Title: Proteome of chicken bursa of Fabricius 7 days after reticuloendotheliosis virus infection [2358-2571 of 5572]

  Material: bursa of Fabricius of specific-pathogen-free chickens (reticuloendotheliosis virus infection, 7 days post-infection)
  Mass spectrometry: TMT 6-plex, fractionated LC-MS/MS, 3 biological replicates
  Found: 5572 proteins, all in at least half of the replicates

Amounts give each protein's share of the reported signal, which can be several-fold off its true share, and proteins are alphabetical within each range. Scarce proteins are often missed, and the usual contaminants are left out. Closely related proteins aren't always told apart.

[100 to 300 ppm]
  Non-specific serine/threonine protein kinase (AKT1)
  V-type proton ATPase 116 kDa subunit a 1 (ATP6V0A1)
  BUD31 homolog (BUD31)
  Caspase-7 (CASP7)
  Collectin-12 (COLEC12)
  Peptidase S72 domain-containing protein (DAG1)
  Death associated protein 3 (DAP3)
  DEAD-box helicase 31 (DDX31)
  DnaJ heat shock protein family (Hsp40) member B4 (DNAJB4)
  Protein EVI2A(predicted) (EVI2A)
  Galactokinase 2(predicted) (GALK2)
  Golgi to ER traffic protein 4 homolog (GET4)
  Golgi associated, gamma adaptin ear containing, ARF binding protein 1 (GGA1)
  Glutathione peroxidase (GPX1)
  Histone deacetylase (HDAC7)
  Hydroxymethylbilane synthase (HMBS)
  Interferon regulatory factor 6 (IRF6)
  Pre-mRNA-splicing factor ISY1(predicted) (ISY1)
  Protein O-glucosyltransferase 2 (KDELC1)
  Late endosomal/lysosomal adaptor, MAPK and MTOR activator 2 (LAMTOR2)
  DNA mismatch repair protein MLH1 (MLH1)
  MRP-S28 domain-containing protein (MRPS35)
  EGF-like domain-containing protein(predicted) (MUC13)
  Nuclear receptor coactivator 5 (NCOA5)
  NADH dehydrogenase [ubiquinone] 1 alpha subcomplex subunit 10, mitochondrial (NDUFA10)
  NADH dehydrogenase [ubiquinone] 1 alpha subcomplex subunit 8 (NDUFA8)
  Nucleophosmin/nucleoplasmin 3 (NPM3)
  Origin recognition complex subunit 2(predicted) (ORC2)
  WD_REPEATS_REGION domain-containing protein (PWP1)
  Regulator of chromosome condensation 1 (RCC1)
  Ribosomal RNA processing 15 homolog (RRP15)
  Carboxypeptidase (SCPEP1)
  Splicing factor 3b subunit 4 (SF3B4)
  Serine hydroxymethyltransferase (SHMT1)
  SRA stem-loop interacting RNA binding protein (SLIRP)
  SMC_N domain-containing protein (SMC6)
  Small nuclear ribonucleoprotein U4/U6.U5 subunit 27 (SNRNP27)
  Serine/threonine-protein kinase 3 (Fragment)(predicted) (STK3)
  Transducin beta like 1 X-linked receptor 1(predicted) (TBL1XR1)
  Death domain-containing protein (THOC1)
  TNF receptor-associated factor (TRAF4)
  Ubiquitin associated and SH3 domain containing B (UBASH3B)
  U3 small nucleolar RNA-associated protein 11 (UTP11)
  WD_REPEATS_REGION domain-containing protein (WDR43)
  Zinc finger NFX1-type containing 1 (ZNFX1)

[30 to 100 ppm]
  HEXIM P-TEFb complex subunit 1 (A0A1D5PHB1)
  Pseudouridine synthase (A0A1D5PRQ1)
  HAUS augmin like complex subunit 8 (A0A1L1RPD3)
  Kindlin_2_N domain-containing protein (A0A3Q2TW17)
  Multidrug resistance protein 1 (ABCB1)
  ABI family member 3 (ABI3)
  Tumor necrosis factor alpha converting enzyme (ADAM17)
  Peptidase M12B domain-containing protein (ADAMDEC1)
  Protein argonaute-2 (AGO2)
  Methylthioribulose-1-phosphate dehydratase (APIP)
  Adipocyte plasma membrane-associated protein (APMAP)
  Adaptor protein, phosphotyrosine interacting with PH domain and leucine zipper 2 (APPL2)
  Aprataxin (APTX)
  ARID domain-containing protein (ARID4A)
  Aryl hydrocarbon receptor nuclear translocator(predicted) (ARNT)
  Asparaginase (ASPG)
  Cyclic AMP-dependent transcription factor ATF-7 (ATF7)
  Activating transcription factor 7-interacting protein 1 (ATF7IP)
  Autophagy-related protein 3 (ATG3)
  Atlastin GTPase 1 (ATL1)
  ATP synthase peripheral stalk-membrane subunit b (ATP5F1)
  BTB domain and CNC homolog 1 (BACH1)
  2-oxoisovalerate dehydrogenase subunit alpha (BCKDHA)
  Complement C1q binding protein (C1QBP)
  Calcium/calmodulin dependent serine protein kinase (CASK)
  PP1-binding domain-containing protein (CDCA2)
  Complement factor D (CFD)
  Cofilin-2 (CFL2)
  16 kDa beta-galactoside-binding lectin (CG-16)
  Checkpoint and tumor suppressor protein 2(predicted) (CHEK2)
  Chloride channel CLIC like 1 (CLCC1)
  Claudin (cldn3)
  CAP-Gly domain containing linker protein 2 (CLIP2)
  Polyribonucleotide 5'-hydroxyl-kinase Clp1 (CLP1)
  Lipid scramblase CLPTM1L (CLPTM1L)
  Fibrillar collagen NC1 domain-containing protein (COL5A1)
  COMM domain containing 6 (COMMD6)
  Thrombospondin 4(predicted) (COMP)
  Coatomer subunit epsilon (COPE)
  Ubiquinone biosynthesis O-methyltransferase, mitochondrial (COQ3)
  COX6C domain-containing protein (COX6C)
  Crystallin lambda 1(predicted) (CRYL1)
  PKS_ER domain-containing protein (CRYZ)
  Casein kinase I isoform gamma-1 (CSNK1G1)
  CTD small phosphatase-like protein 2 (CTDSPL2)
  Procathepsin L (CTSL)
  CYLD lysine 63 deubiquitinase (CYLD)
  DGCR8 microprocessor complex subunit (DGCR8)
  ATP-dependent RNA helicase DHX29 (DHX29)
  Endoribonuclease Dicer (DICER1)
  Enoyl-CoA hydratase 1 (ECH1)
  Endothelial differentiation-related factor 1 homolog (EDF1)
  Elongator acetyltransferase complex subunit 2 (ELP2)
  Elongator complex protein 3 (ELP3)
  SpoU_sub_bind domain-containing protein (F1NG21)
  Vascular endothelial growth factor receptor 1 (FLT1)
  Ferritin heavy chain (FTH)
  FUN14 domain containing 2 (FUNDC2)
  GB1/RHD3-type G domain-containing protein (GBP1)
  AIG1-type G domain-containing protein (GIMAP7L5)
  PDZ domain-containing protein (GOPC)
  Gephyrin (GPHN)
  Glutathione S-transferase class-alpha (GSTA4)
  Glycogenin 1(predicted) (GYG1)
  Histone H2A.J (H2A-IX)
  HECT domain-containing protein (HERC4)
  3-hydroxyisobutyryl-CoA hydrolase, mitochondrial (HIBCH)
  High mobility group protein 20A (HMG20A)
  Histamine N-methyltransferase(predicted) (HNMT)
  Hydroxysteroid 17-beta dehydrogenase 10 (HSD17B10)
  Interleukin-18 (IL18)
  Integrator complex subunit 7 (INTS7)
  Protein kinase domain-containing protein (IRAK2)
  Iron-responsive element-binding protein 2 (IREB2)
  Interferon regulatory factor 8 (IRF8)
  Integrin_alpha2 domain-containing protein (ITGA9)
  Lysine-specific demethylase 6A isoform A(predicted) (KDM6A)
  KH homology domain-containing protein 4 (KHDC4)
  Kinesin family member 1B (KIF1C)
  Lectin, mannose binding 2 like (LMAN2L)
  FCH domain only 1 (LOC101748987)
  Chromodomain helicase DNA binding protein 8(predicted) (LOC107050371)
  Putative LOC102084221(predicted) (LOC416755)
  Deleted in malignant brain tumors 1(predicted) (LOC426820)
  Leucine rich repeat containing 8 VRAC subunit D (LRRC8D)
  LRR binding FLII interacting protein 2 (LRRFIP2)
  U6 snRNA-associated Sm-like protein LSm4 (LSM4)
  Protein LTV1 (Fragment)(predicted) (LTV1)
  Aminopeptidase (LVRN)
  Dolichyl-diphosphooligosaccharide--protein glycosyltransferase subunit MAGT1 (MAGT1)
  alpha-1,2-Mannosidase (MAN1B1)
  Microtubule-associated protein RP/EB family member 1 (MAPRE1)
  Microsomal glutathione S-transferase 1(predicted) (MGST1)
  Microtubule associated monooxygenase, calponin and LIM domain containing 1(predicted) (MICAL1)
  MICAL like 2(predicted) (MICALL2)
  Mitochondrial ribosomal protein L13(predicted) (MRPL13)
  Mitochondrial ribosomal protein L3(predicted) (MRPL3)
  Myotrophin (MTPN)
  Neutrophil cytosolic factor 4(predicted) (NCF4)
  Nfu_N domain-containing protein (NFU1)
  Protein NipSnap 3A (Fragment)(predicted) (NIPSNAP3A)
  Glycylpeptide N-tetradecanoyltransferase (NMT2)
  Nuclear speckle splicing regulatory protein 1 (NSRP1)
  NEDD8 ultimate buster 1 (Fragment)(predicted) (NUB1)
  Opioid growth factor receptor (OGFR)
  OTU deubiquitinase 4 (OTUD4)
  Paladin (PALD1)
  Papilin, proteoglycan like sulfated glycoprotein (PAPLN)
  3-phosphoadenosine 5-phosphosulfate synthase 2 (PAPSS2)
  Protein kinase domain-containing protein (PDPK1)
  Phosphatidylinositol 4-kinase alpha (PI4KA)
  Phosphatidylinositol-5-phosphate 4-kinase type 2 beta (PIP4K2B)
  Peptidase, mitochondrial processing alpha subunit(predicted) (PMPCA)
  Arylamine N-acetyltransferase, pineal gland isozyme NAT-3 (PNAT3)
  Nuclear envelope pore membrane protein POM 121 (Fragment)(predicted) (POM121C)
  Serine/threonine protein phosphatase 2A regulatory subunit (PPP2R5A)
  Serine/threonine protein phosphatase 2A regulatory subunit (PPP2R5D)
  PRKR-interacting protein 1 homolog (PRKRIP1)
  Proteasome activator complex subunit 3 (PSME3)
  Protein tyrosine phosphatase receptor type F (PTPRF)
  Queuine tRNA-ribosyltransferase accessory subunit 2 (QTRT2)
  Rab GTPase-activating protein 1-like (RABGAP1L)
  Importin 5 (RANBP6)
  Retinoblastoma-associated protein (RB1)
  RNA-binding protein 8A (RBM8A)
  RALBP1 associated Eps domain containing 1(predicted) (REPS1)
  RNF114
  Rho associated coiled-coil containing protein kinase 2 (ROCK2)
  Ribonucleotide reductase regulatory subunit M2 (RRM2)
  Scaffold attachment factor B1(predicted) (SAFB2)
  FA_desaturase domain-containing protein (SCD)
  SEC24 homolog B, COPII coat complex component(predicted) (SEC24B)
  O-phosphoseryl-tRNA(Sec) selenium transferase (SEPSECS)
  Serpin family B member 5 (SERPINB5)
  Serpin family D member 1 (SERPIND1)
  14_3_3 domain-containing protein (SFN)
  SH3 domain-binding glutamic acid-rich-like protein (SH3BGRL3)
  Endophilin-B1 (SH3GLB1)
  PX domain-containing protein (SNX3)
  SLIT-ROBO Rho GTPase-activating protein 2 isoform X1(predicted) (SRGAP2)
  Spermidine synthase (SRM)
  Signal sequence receptor subunit 1(predicted) (SSR1)
  Beta-galactoside alpha-2,6-sialyltransferase 1 (ST6GAL1)
  Striatin (STRN)
  Small ubiquitin-related modifier 3 (SUMO3)
  PDZ domain-containing protein (SYNJ2BP)
  Transgelin (TAGLN3)
  Tapasin (TAPBP)
  Protein kinase domain-containing protein (TBK1)
  Transcription elongation factor B polypeptide 3 (Fragment)(predicted) (TCEB3)
  Thy-1 membrane glycoprotein (THY1)
  Cytotoxic granule associated RNA binding protein TIA1 (TIA1)
  Transmembrane protein 214 (TMEM214)
  Torsin-1A-interacting protein 1 (Fragment)(predicted) (TOR1AIP1)
  TRAF3 interacting protein 3 (TRAF3IP3)
  Tripartite motif containing 3 (TRIM3)
  Tripartite motif-containing protein 47(predicted) (TRIM47)
  EF_TS domain-containing protein (TSFM)
  Thiosulfate sulfurtransferase (TST)
  Protein tweety homolog (TTYH3)
  Ubiquilin 4(predicted) (UBQLN4)
  Ufm1-specific protease 2 (UFSP2)
  Unc-119 lipid binding chaperone B (UNC119B)
  U3 small nucleolar RNA-associated protein 25 homolog (UTP25)
  Vacuolar protein sorting 45 homolog(predicted) (VPS45)
  WD_REPEATS_REGION domain-containing protein (WDR18)
  Exportin-4 (XPO4)
  YKT6 v-SNARE homolog(predicted) (YKT6)
  Zinc finger CCHC domain-containing protein 8 (ZCCHC8)